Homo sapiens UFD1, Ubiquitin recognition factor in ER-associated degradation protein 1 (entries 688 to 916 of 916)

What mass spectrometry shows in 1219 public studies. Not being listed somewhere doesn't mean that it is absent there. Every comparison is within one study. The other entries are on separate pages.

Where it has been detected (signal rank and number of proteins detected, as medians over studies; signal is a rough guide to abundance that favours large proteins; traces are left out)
- ME-1 cells; rank 2700 of 5800 (1 study)
- peripheral blood leukemia cells; rank 2700 of 5600 (3 studies, 2700 to 2800)
- pancreatic tumor epithelium; rank 2000 of 3200 (1 study)
- entorhinal cortex; rank 2500 of 4800 (1 study)
- LNCaP AI cells; rank 3000 of 6700 (1 study)
- RCC4 cells; rank 2900 of 6300 (1 study)
- prostate tumor orthograft (Homo sapiens with Mus musculus); rank 2000 of 3000 (1 study)
- KMS-34 cells; rank 2500 of 4700 (1 study)
- premotor cortex; rank 2200 of 3700 (1 study)
- low-grade serous ovarian cancer cells; rank 2200 of 3400 (1 study)
- olfactory mucosa; rank 2200 of 3300 (1 study)
- hepatocytes; rank 2500 of 4300 (6 studies, 2000 to 2800)
- colon submucosa/wall; rank 2100 of 3000 (1 study)
- tumor; rank 3000 of 6200 (1 study)
- honeycomb cyst airway; rank 2300 of 3500 (1 study)
- induced regulatory T cells; rank 2200 of 3500 (1 study)
- adipose tissue mast cells; rank 2100 of 3000 (1 study)
- activated CD4+ T cells; rank 2200 of 3400 (1 study)
- peripheral blood AML blasts; rank 2900 of 5500 (1 study)
- RPMI-8226 cells; rank 3000 of 6200 (2 studies, 2900 to 3200)
- monocytes; rank 2400 of 3900 (1 study)
- stem cell-derived cardiomyocyte aggregates; rank 2400 of 4000 (1 study)
- synovial membrane; rank 3300 of 7000 (1 study)
- JJN-3 cells; rank 3600 of 8400 (1 study)
- sensorimotor cortex; rank 2200 of 3200 (1 study)
- CD4+ CAR-T cells; rank 2800 of 5100 (1 study)
- bladder cancer cell lines; rank 2800 of 4900 (1 study)
- ileum; rank 2400 of 3500 (1 study)
- KBM-7 cells; rank 3500 of 7500 (1 study)
- iPSC-derived cardiac cells; rank 3400 of 6800 (1 study)
- HaCaT cells (Homo sapiens with Human alphaherpesvirus 1); rank 3100 of 5800 (1 study)
- endothelial cells; rank 2700 of 4300 (1 study)
- femoral artery; rank 2500 of 3600 (1 study)
- colon mucosa; rank 2900 of 4900 (1 study)
- urinary bladder; rank 2800 of 4600 (1 study)
- BeWo b30 cells; rank 2700 of 4000 (1 study)
- temporal artery; rank 2700 of 4200 (1 study)
- urothelial tumoroids; rank 2600 of 3800 (1 study)
- proximal tubular epithelial cells; rank 3500 of 6400 (1 study)
- exocrine pancreas parenchyma; rank 3400 of 5900 (1 study)
- NCI-H929 cells; rank 4100 of 8500 (1 study)
- pancreatic stroma; rank 3400 of 5300 (1 study)
- bile duct; rank 3100 of 4600 (1 study)
- CA1 region of hippocampus; rank 3400 of 5300 (1 study)

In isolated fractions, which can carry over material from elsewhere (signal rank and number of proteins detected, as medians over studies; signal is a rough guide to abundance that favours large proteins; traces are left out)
- U2OS cells, nucleus; rank 270 of 3100 (1 study)
- HCT116 cells, cytoplasm; rank 500 of 2700 (1 study)
- HBEC34-KT cells, culture medium; rank 880 of 5000 (1 study)
- LS1034 cells, culture medium; rank 950 of 5700 (1 study)
- SW480 cells, culture medium; rank 950 of 5100 (1 study)
- MDA-MB-231 cells, membranes; rank 890 of 4300 (1 study)
- fibroblasts, cytosol; rank 1100 of 6100 (1 study)
- fibroblasts, cytosol (Homo sapiens with Murine respirovirus); rank 1100 of 5900 (1 study)
- MIA PaCa-2 cells, membranes; rank 680 of 2300 (1 study)
- foreskin fibroblasts, cytoplasm; rank 1100 of 5900 (1 study)
- HEK293F cells, cytosol; rank 790 of 2900 (1 study)
- colorectal cancer organoids, culture medium; rank 920 of 3700 (1 study)
- HEK293F cells, cytoplasm; rank 1200 of 5700 (1 study)
- lung cancer cell lines, culture medium; rank 1000 of 4100 (1 study)
- BEAS-2B cells, nucleus; rank 950 of 3600 (1 study)
- hippocampus, RIPA buffer extract; rank 1000 of 4200 (1 study)
- IMR-90 cells, soluble fraction; rank 1400 of 7100 (1 study)
- naive pluripotent stem cells, chromatin; rank 1200 of 5600 (1 study)
- HNSCC cell lines, culture medium; rank 890 of 3000 (1 study)
- HEK293 cells, soluble fraction; rank 1100 of 4300 (1 study)
- BEAS-2B cells, cytoplasm; rank 1100 of 3800 (1 study)
- engineered vascular tissue, soluble extract; rank 1600 of 8100 (1 study)
- A549 cells, late endosomes (Homo sapiens with Influenza A virus); rank 1600 of 7200 (1 study)
- MDA-MB-231 cells, cytosol; rank 1200 of 4200 (1 study)
- K562 cells, NP-40-soluble fraction; rank 1400 of 5400 (1 study)
- cancer-associated fibroblasts, culture medium; rank 1200 of 4100 (1 study)
- RPE1 cells, chromatin; rank 1300 of 4600 (1 study)
- A549 cells, early endosomes (Homo sapiens with Influenza A virus); rank 1800 of 7400 (1 study)
- fibroblasts, organelles (Homo sapiens with Murine respirovirus); rank 1800 of 6700 (1 study)
- angular gyrus, sarkosyl-insoluble fraction; rank 1900 of 7500 (1 study)
- fibroblasts, organelles; rank 1800 of 6700 (1 study)
- engineered vascular tissue, ECM-enriched extract (guanidine); rank 2000 of 7800 (1 study)

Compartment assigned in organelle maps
- nucleus; NCI-H1975 cells, NCI-H2009 cells, U2OS cells
- cytosol; SGBS adipocytes, SGBS preadipocytes, THP-1 cells

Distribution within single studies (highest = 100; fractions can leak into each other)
- SUM149PT cells 100, MDA-MB-157 cells 91, HCC38 cells 85, HCC1419 cells 83, down to CAL-51 cells 55
- SCC61 cells 100, JSQ-3 cells 31, SQ20B cells 17
- SET-2 cells 100, Mono-Mac-6 cells 89, U-937 cells 86, MM6 cells 78, down to HL-60 cells 30
- SK-MEL-3 cells 100, SK-MEL-1 cells 97, G-361 cells 87, SH-4 cells 76, down to RPMI-7951 cells 38
- iPSC-derived endothelial cells 100, HUVEC 99, induced pluripotent stem cells 42
- fractions of trophectoderm stem cells: whole 100, extracellular vesicles 43, nanovesicles 32
- adipocytes 100, white adipose tissue 93, stromal vascular fraction 46
- U2OS cells 100, HCT116 cells 85, RPE1 cells 74, HEK293T cells 51
- HLE cells 100, Hep3B cells 83, SNU-387 cells 76, PLC/PRF/5 cells 63, down to Huh7 cells 34
- PANC-1 cells 100, HPAC cells 100, MIA PaCa-2 cells 86, Panc 10.05 cells 83, down to SW1990 cells 37
- HLE cells 100, Hep3B cells 83, SNU-387 cells 77, PH5CH-LTm cells 69, down to Huh7 cells 34
- GIN8 cells 100, GIN28 cells 99, astrocytes 60, GIN31 cells 47
- GIN8 cells membranes 100, GIN28 cells membranes 74, astrocytes membranes 44, GIN31 cells membranes 41
- CaOV3 cells 100, SK-OV-3 cells 81, NIH:OVCAR-3 cells 53, JHOC-5 cells 51, down to KURAMOCHI cells 28
- K562 cells 100, NOMO-1 cells 57, MOLM-16 cells 49
- fractions of MDA-MB-231 cells: large extracellular vesicles 100, blebbisomes 85, motile vesicles 78, small extracellular vesicles 42

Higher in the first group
- dBET6-resistant vs parental [human A1847 ovarian cancer cells]: 2-fold (n=4)
- thalidomide-degrader-resistant vs parental [human A1847 ovarian cancer cells]: 1.8-fold (n=4)
- TNFa-mix vs untreated [human Caco-2 cells]: 1.6-fold (n=6)
- SARS-CoV-2 infection (24 h) vs mock [human Calu-3 cells]: 1.4-fold (n=3)
- USP18 knockout vs wild type, both treated with IFN [human HAP1 cells]: 1.8-fold (n=3)
- IFNα2a vs untreated, in USP18 knockout [human HAP1 cells]: 1.8-fold (n=3)
- MG132 vs untreated, in wild type [mitochondria isolated from human HEK293 cells]: 1.6-fold (n=3)
- MLN4924 (2 µM, 24 h) vs DMSO [human HEK293T cells]: 1.9-fold (n=3)
- MLN4924 vs DMSO in complete medium [human HEK293T cells]: 2.8-fold (n=4)
- MLN4924 vs DMSO in cysteine-free medium [human HEK293T cells]: 2.7-fold (n=4)
- elesclomol with CuCl2 vs vehicle (DMSO) [human HT-1080 fibrosarcoma cells]: 1.8-fold (n=3)
- day 7 vs day 0 of differentiation [human imBMEP-A immortalized bone marrow erythroid progenitor cells]: 1.9-fold (n=8)
- Ngn2-induced neurons (18 days) vs hiPSCs [human hiPSC-derived Ngn2-induced neurons vs human hiPSCs]: 1.5-fold (n=2)
- iPSC-derived endothelial cells (day 21) vs undifferentiated iPSCs [human iPSC-derived endothelial cells vs human induced pluripotent stem cells]: 2.5-fold (n=3)
- day 17 of differentiation vs day 0 iPSCs [human Ff-I01 iPSCs differentiated into hepatocyte-like cells in 2D culture]: 1.5-fold (n=2)
- day 21 of differentiation vs day 0 iPSCs [human Ff-I01 iPSCs differentiated into hepatocyte-like cells in 2D culture]: 1.8-fold (n=3)
- ATP6V1E1 knockdown vs non-targeting control [lysosomes isolated by Lyso-IP from human K562 CRISPRi cells (total lysosomal extract)]: 1.7-fold (n=3)
- hepatocellular carcinoma tumor vs adjacent non-tumor tissue [liver tissue from patients with hepatocellular carcinoma]: 1.7-fold (n=124)
- hepatocellular carcinoma tumor vs matched adjacent non-tumor tissue [liver tissue of hepatocellular carcinoma patients]: 1.9-fold (n=8)
- day 15 of differentiation vs day 0, wild type [human LUHMES cells differentiated towards neurons in culture]: 1.7-fold (n=3)
- FGF4 (24 h) vs control [human MCF-7 breast cancer cells]: 1.6-fold (n=3)
- palbociclib (7 days) vs DMSO [serum-free culture medium of human MDA-MB-231 breast cancer cells]: 1.4-fold (n=3)
- MDA-MB-231 triple-negative breast cancer cells vs non-tumorigenic MCF-10A cells [human MDA-MB-231 breast cancer cells vs human MCF-10A breast epithelial cells]: 1.9-fold (n=9)
- CPYPP (10 µM, 24 h) vs untreated [human MDA-MB-435 cells]: 2.3-fold (n=2)
- differentiation medium vs proliferation medium [immortalized human skeletal muscle cells (7304.1 line) in differentiation medium vs immortalized human skeletal muscle cells (7304.1 line) in proliferation medium]: quantified only in differentiated control (n=3)
- 3 nM carfilzomib (16 h) vs DMSO [human OPM2 multiple myeloma cells]: 1.6-fold (n=3)
- acinar cell carcinoma vs normal [formalin-fixed paraffin-embedded pancreas tissue from people]: 1.8-fold (n=9)
- pancreatic ductal adenocarcinoma vs normal [formalin-fixed paraffin-embedded pancreas tissue from people]: 1.7-fold (n=9)
- signet ring carcinoma cells vs non-cancerous epithelial cells [laser-microdissected cells from formalin-fixed prostate tissue of a patient with signet ring cell carcinoma]: 1.6-fold (n=3)
- palbociclib alone (enlarged) vs palbociclib plus Torin1 for 6 days [human RPE1 cells arrested in G1 with palbociclib]: 1.5-fold (n=3)
- MZ1-resistant vs parental [human SUM159 breast cancer cells]: 1.8-fold (n=4)
- TNF plus cycloheximide (24 h) vs before treatment [culture supernatant of human THP-1 cells]: 1.9-fold (n=4)
- IFN-γ (24 h) vs untreated control at 24 h [human U-2 OS osteosarcoma cells]: 1.6-fold (n=3)
- TNF plus Smac mimetic plus IDN-6556 (7 h) vs untreated [culture supernatant of human U937 cells]: 2.6-fold (n=4)
- 1 nM R1881 for 28 h vs DMSO [human VCaP prostate cancer cells after 2 days in hormone-deprived medium]: 1.6-fold (n=3)

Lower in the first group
- term vs second trimester gestation [extracellular vesicles isolated from human amniotic fluid]: 1.9-fold (n=6)
- MRPS27 knockout vs wild type [human HEK293 cells]: 1.8-fold (n=4)
- serum-free substitute vs fetal bovine serum at seeding, 3 weeks culture [3D spheroids of primary human hepatocytes]: 1.8-fold (n=4)
- venetoclax-azacitidine resistant subline vs parental [human HL-60 acute myeloid leukemia cells]: 1.5-fold (n=4)
- Torin vs untreated, in quintuple ER-phagy receptor knockout [day-12 induced neurons derived from human H9 embryonic stem cells]: 1.5-fold (n=3)
- iPSC 201B7 vs parental dermal fibroblasts [human induced pluripotent stem cells 201B7 vs human dermal fibroblasts HDF1388 in culture]: 1.9-fold (n=3)
- apical-out suspension culture vs Matrigel culture, both in differentiation medium for 6 days [human jejunal enteroids derived from adult stem cells]: 1.6-fold (n=4)
- chronic BRAF-inhibitor resistant vs parental, both DMSO-treated [human K029A melanoma cells]: 1.6-fold (n=3)
- imatinib vs untreated in K562 [human K562 chronic myeloid leukemia cells and their imatinib-resistant derivative ImR]: 1.3-fold (n=4)
- doxycycline-induced EWSR1-FLI1 knockdown vs untreated [human MHH-ES-1 Ewing sarcoma cells with doxycycline-inducible EWSR1-FLI1 shRNA]: 2.1-fold (n=3)
- LPS (100 ng/ml, 4 h) vs unstimulated [CD14+ monocytes purified from human peripheral blood and cultured 4 h in RPMI with 5% FCS]: 2.9-fold (n=5)
- doxycycline-induced EWSR1-FLI1 knockdown vs untreated [human RD-ES Ewing sarcoma cells with doxycycline-inducible EWSR1-FLI1 shRNA]: 1.6-fold (n=3)
- day 18 vs day 0 of neuronal induction, 3D culture [human ReNcell neural stem cells differentiated into neurons]: 1.5-fold (n=2)
- Semliki Forest virus infection vs mock [human THP-1 cells]: 1.8-fold (n=4)
- DON plus prostratin vs untreated [human U937 promonocytic cells]: 1.3-fold (n=3)

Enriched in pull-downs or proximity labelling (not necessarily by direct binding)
- TXNDC15-GFP pull-down vs control IP [GFP pull-downs from human cultured epithelial cells]: 5.4-fold (n=2)
- Kir2.1 Δ314-315 mutant BioID vs transmembrane control BioID [BirA*-FLAG bait BioID streptavidin pull-downs from human Flp-In T-REx 293 cells]: 3-fold (n=3)
- ubiquitin bait vs empty beads [affinity enrichments from human HEK293 cell extracts]: 6.8-fold (n=3)
- pS65-ubiquitin bait vs empty beads [affinity enrichments from human HEK293 cell extracts]: 4.8-fold (n=3)
- non-hydrolyzable pS65-ubiquitin bait vs empty beads [affinity enrichments from human HEK293 cell extracts]: 9.2-fold (n=3)
- mature ISG15 bait vs eDHFR bait, both with interferon-α for 24 h [anti-FLAG Virotrap particle pull-downs from human HEK293T cells]: 12-fold (n=4)
- non-conjugatable ISG15 bait vs eDHFR bait, both with interferon-α for 24 h [anti-FLAG Virotrap particle pull-downs from human HEK293T cells]: 8.3-fold (n=4)
- ISG15 precursor bait vs eDHFR bait, both with interferon-α for 24 h [anti-FLAG Virotrap particle pull-downs from human HEK293T cells]: 7.6-fold (n=4)
- ubiquitin pull-down vs empty beads [Strep-Tactin pull-downs from human HEK293T cell lysate]: 140-fold (n=3)
- ALFA-calnexin pull-down vs empty vector pull-down [anti-ALFA pull-downs from human HEK293T CNX knockout cells]: quantified only in ALFA-CNX (n=3)
- BioID-Myc-EYA4 pull-down vs BioID-Myc alone [streptavidin pull-downs of biotinylated proteins from human HEK293T cells expressing BioID-Myc constructs]: 3.8-fold (n=4)
- UBXN6 full-length pull-down vs eDHFR control [Virotrap particle anti-FLAG pull-downs from human HEK293T cells]: quantified only in UBXN6 full-length (n=3)
- HA-tagged VCP pull-down vs empty-vector control pull-down, mock-infected [anti-HA pull-downs from human Huh7.5 hepatoma cells]: quantified only in VCP mock (n=5)
- anti-DCAF1 pull-down vs IgG pull-down, VPR08 (300)-treated cells [immunoprecipitates from human JJN3 myeloma cells]: 2.2-fold (n=3)
- D-DAM21 pull-down vs L-DAM21 pull-down [streptavidin pull-downs with biotinylated monobodies from human K562 cell lysate]: quantified only in D-DAM21 (n=3)
- RNF4-TULIP2 pull-down vs RNF4-TULIP2-ΔGG pull-down [Ni-NTA pull-downs of RNF4-TULIP2 constructs from human U2OS cells]: quantified only in RNF4-TULIP2 (n=2)

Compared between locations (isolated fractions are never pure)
- primary adipocytes vs stromal vascular fraction [Homo sapiens]: 2.2-fold higher (n=7)
- nucleus vs cytosol, resting cells [Homo sapiens CD4+ T cells]: 3.3-fold lower (n=3)
- membrane/organelle fraction vs cytosol, resting cells [Homo sapiens CD4+ T cells]: 1.9-fold lower (n=3)
- isolated cerebral vessels vs bulk cortical tissue [cortical brain tissue of healthy adult humans]: 4.3-fold lower (n=4)
- nucleus vs cytoplasm in mock-infected cells [Homo sapiens cultured cells]: 7.5-fold lower (n=4)
- foreskin fibroblasts vs HS980 embryonic stem cells [Homo sapiens]: 1.4-fold higher (n=3)
- nuclear vs cytoplasmic fraction, mock-infected [Homo sapiens foreskin fibroblasts]: 3.7-fold lower (n=3)
- HCT116 vs HCT15 cells, both with BSA vehicle [Homo sapiens]: 2-fold higher (n=6)
- nuclear fraction vs cytoplasmic fraction [Homo sapiens HEK293F cells]: 1.7-fold lower (n=4)
- HT-29 cells vs iPSCs [Homo sapiens]: 1.4-fold higher (n=3)
- Huh-7 Lunet hepatoma cells vs HEK293 cells [Homo sapiens]: 1.9-fold higher (n=4)
- HUVECs vs iPSCs [Homo sapiens]: 2.3-fold higher (n=3)
- KURAMOCHI vs NIHOVCAR3 cells [Homo sapiens]: 1.9-fold lower (n=6)
- KURAMOCHI vs CAOV3 cells [Homo sapiens]: 3.5-fold lower (n=6)
- MoVes vs small EVs [extracellular vesicles from human MDA-MB-231 breast cancer cells]: 2-fold higher (n=3)
- PC3 vs 22RV1 cells, both vehicle controls in full medium [Homo sapiens]: 2.5-fold higher (n=2)
- RKO cells vs iPSCs [Homo sapiens]: 1.6-fold higher (n=3)
- extruded nanovesicles vs whole cell lysate [Homo sapiens trophectoderm stem cells]: 3.8-fold lower (n=5)
- extracellular vesicles vs whole cell lysate [Homo sapiens trophectoderm stem cells]: 2.2-fold lower (n=6)
- whole adipose tissue vs stromal vascular fraction [Homo sapiens]: 2.1-fold higher (n=7)

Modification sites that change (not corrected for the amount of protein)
- S129 phosphorylation (Q92890): 30 min anti-IgM stimulation vs unstimulated, both with DMSO solvent [human BL-2 Burkitt lymphoma cells]: 2.5-fold higher (n=2)
- S129 phosphorylation (Q92890): USP7 inhibitor (2 h) vs untreated [human retinal pigment epithelial cells]: 1.5-fold higher (n=3)
- S129 phosphorylation (Q92890): USP7 inhibitor (4 h) vs untreated [human retinal pigment epithelial cells]: 1.6-fold higher (n=2)
- S129 phosphorylation (Q92890): DYRK1B-SFB overexpression (doxycycline, 36 h) vs DYRK1B control line [human RPE1 epithelial cells]: 2.2-fold higher (n=2)
- S129 phosphorylation (Q92890): DYRK1A(WT)-SFB overexpression vs parental [human RPE-1 retinal pigment epithelial cells]: 1.3-fold higher (n=4)
- S129 phosphorylation (Q92890): kinase-dead DYRK1A(K188R)-SFB vs wild-type DYRK1A-SFB overexpression [human RPE-1 retinal pigment epithelial cells]: 1.5-fold lower (n=4)
- S181 phosphorylation (Q92890): 10% serum (10 min) vs untreated [human BT-474 cells]: 7.7-fold lower (n=4)
- S209 phosphorylation (Q92890): CRP-XL (10 µg/ml, 5 min) vs resting [washed blood platelets from healthy adult volunteers]: 1.9-fold higher (n=5)
- S229 phosphorylation (Q92890): vvDD-IL2 vaccinia virus infection vs mock [human PANC-1 pancreatic carcinoma cells]: 1.5-fold higher (n=4)
- S231 phosphorylation (Q92890): vvDD-IL2 vaccinia virus infection vs mock [human PANC-1 pancreatic carcinoma cells]: 1.4-fold lower (n=4)
- S231 phosphorylation (Q92890): okadaic acid vs untreated [human retinal pigment epithelial cells]: 1.6-fold higher (n=3)
- S245 phosphorylation (Q92890): CT45 siRNA vs control siRNA, untreated [human 59M ovarian cancer cells]: 2.2-fold higher (n=4)
- S245 phosphorylation (Q92890): CT45 siRNA vs control siRNA, carboplatin [human 59M ovarian cancer cells]: 1.8-fold higher (n=4)
- S245 phosphorylation (Q92890): 30 min anti-IgM stimulation vs unstimulated, both with DMSO solvent [human BL-2 Burkitt lymphoma cells]: 1.7-fold higher (n=2)
- S245 phosphorylation (Q92890): 10% serum (10 min) vs untreated [human ML-1 cells]: 2.9-fold lower (n=4)
- S245 phosphorylation (Q92890): vvDD-IL2 vaccinia virus infection vs mock [human PANC-1 pancreatic carcinoma cells]: 1.7-fold lower (n=4)
- S245 phosphorylation (Q92890): 8 days vs 0 min of differentiation [human pluripotent stem cells differentiating into cerebral organoids]: 1.4-fold lower (n=4)
- S247 phosphorylation (Q92890): hypoxia and glucose deprivation vs normoxia and glucose-replete [human 5637 bladder cancer cells]: 3.4-fold lower (n=3)
- S247 phosphorylation (Q92890): CT45 siRNA vs control siRNA, untreated [human 59M ovarian cancer cells]: 1.8-fold higher (n=4)
- S247 phosphorylation (Q92890): CT45 siRNA vs control siRNA, carboplatin [human 59M ovarian cancer cells]: 1.8-fold higher (n=4)
- S247 phosphorylation (Q92890): RICTOR shRNA vs scrambled shRNA, both not irradiated [human ACHN kidney cancer cells with RICTOR shRNA vs human ACHN kidney cancer cells with scrambled shRNA]: 4-fold higher (n=4)
- S247 phosphorylation (Q92890): 30 min anti-IgM stimulation vs unstimulated, both with DMSO solvent [human BL-2 Burkitt lymphoma cells]: 1.4-fold lower (n=2)
- S247 phosphorylation (Q92890): orthochromatic stage vs polychromatophilic stage [FACS-sorted erythroid cells from in vitro differentiation of human CD34+ hematopoietic stem and progenitor cells]: 4.8-fold lower (n=4)
- S247 phosphorylation (Q92890): MRTX1257 (24 h) vs DMSO [human NCI-H358 lung cancer cells]: 2.1-fold lower (n=4)
- S247 phosphorylation (Q92890): Salmonella infection (30 min) vs uninfected [human HCT116 cells]: 2.7-fold lower (n=3)
- S247 phosphorylation (Q92890): Salmonella infection (2 h) vs uninfected [human HCT116 cells]: 2.3-fold lower (n=3)
- S247 phosphorylation (Q92890): 500 nM HSND80 (24 h) vs DMSO [human MDA-MB-231 breast cancer cells]: 1.9-fold lower (n=4)
- S247 phosphorylation (Q92890): MRTX1257 (24 h) vs DMSO [human MIA PaCa-2 pancreatic cancer cells]: 2.4-fold lower (n=4)
- S247 phosphorylation (Q92890): vvDD-IL2 vaccinia virus infection vs mock [human PANC-1 pancreatic carcinoma cells]: 2-fold lower (n=4)
- S247 phosphorylation (Q92890): copanlisib plus subasumstat (24 h) vs vehicle control (24 h) [human pancreatic ductal adenocarcinoma cells]: 2-fold lower (n=3)
- S247 phosphorylation (Q92890): DYRK1B-SFB overexpression (doxycycline, 36 h) vs DYRK1B control line [human RPE1 epithelial cells]: 1.5-fold lower (n=2)
- S247 phosphorylation (Q92890): SCF (30 min) vs untreated [human skin-derived mast cells cultured from skin]: 2.6-fold higher (n=3)
- S247 phosphorylation (Q92890): SCF (30 min) vs untreated [human skin-derived mast cells cultured from foreskin tissue]: 2.6-fold higher (n=3)
- S247 phosphorylation (Q92890): 4 days vs 0 min of differentiation [human pluripotent stem cells differentiating into cerebral organoids]: 1.6-fold lower (n=4)
- S247 phosphorylation (Q92890): 8 days vs 0 min of differentiation [human pluripotent stem cells differentiating into cerebral organoids]: 1.8-fold lower (n=4)
- S247 phosphorylation (Q92890): MRTX1257 (24 h) vs DMSO [human SW837 colorectal cancer cells]: 1.7-fold lower (n=4)
- S247 phosphorylation (Q92890): MRTX1257 (72 h) vs DMSO [human SW837 colorectal cancer cells]: 1.4-fold lower (n=4)
- S274 phosphorylation (Q92890): 30 min anti-IgM stimulation vs unstimulated, both with DMSO solvent [human BL-2 Burkitt lymphoma cells]: 1.9-fold higher (n=2)
- S299 phosphorylation (Q92890): hypoxia and glucose deprivation vs normoxia and glucose-replete [human 5637 bladder cancer cells]: 2-fold lower (n=3)
- S299 phosphorylation (Q92890): CRP-XL (10 µg/ml, 5 min) vs resting [washed blood platelets from healthy adult volunteers]: 2-fold higher (n=5)
- S299 phosphorylation (Q92890): activation for 6 h vs unstimulated [human Jurkat T cells]: 2.4-fold lower (n=3)
- S299 phosphorylation (Q92890): lapatinib (24 h) vs DMSO [human OE19 oesophageal adenocarcinoma cells]: 1.9-fold lower (n=3)
- S299 phosphorylation (Q92890): cisplatin for 24 h vs untreated, V5 control cells [human OVCAR5 ovarian cancer cells]: 3.1-fold lower (n=4)
- S299 phosphorylation (Q92890): cisplatin for 24 h vs untreated, V5-CT45 cells [human OVCAR5 ovarian cancer cells]: 5-fold lower (n=4)
- S299 phosphorylation (Q92890): USP7 inhibitor (2 h) vs untreated [human retinal pigment epithelial cells]: 1.3-fold higher (n=3)
- S299 phosphorylation (Q92890): USP7 inhibitor (4 h) vs untreated [human retinal pigment epithelial cells]: 1.8-fold higher (n=2)
- S299 phosphorylation (Q92890): okadaic acid vs untreated [human retinal pigment epithelial cells]: 2.2-fold higher (n=3)
- S299 phosphorylation (Q92890): DYRK1B-SFB overexpression (doxycycline, 36 h) vs DYRK1B control line [human RPE1 epithelial cells]: 1.8-fold higher (n=2)
- S299 phosphorylation (Q92890): LB-100 (4 µM, 12 h) vs untreated [human SW-480 colorectal adenocarcinoma cells]: 1.6-fold higher (n=4)